Title: Oryza sativa LOC_Os12g38120, Os12g0568900 protein

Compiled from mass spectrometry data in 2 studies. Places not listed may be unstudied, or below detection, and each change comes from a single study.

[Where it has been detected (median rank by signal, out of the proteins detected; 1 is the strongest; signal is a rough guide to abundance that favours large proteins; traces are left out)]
- leaf (Oryza sativa with Magnaporthe oryzae): #490 of 2300 (1 study)
- shoot (Oryza sativa with Rhizoctonia solani): #810 of 4300 (1 study)
- shoot: #810 of 4300 (1 study)